Sus scrofa thymopoietin (NP_001335683.1)

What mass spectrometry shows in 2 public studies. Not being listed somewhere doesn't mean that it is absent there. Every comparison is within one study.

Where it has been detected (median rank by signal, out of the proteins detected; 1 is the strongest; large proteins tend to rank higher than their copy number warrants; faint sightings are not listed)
muscle satellite cells: #780 of 2700 (1 study)
heart: #750 of 1700 (1 study)

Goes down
satellite cells isolated from skeletal muscle of 3-day-old pigs and expanded in culture; differentiated vs proliferating, DMD: 1.5-fold (n=4)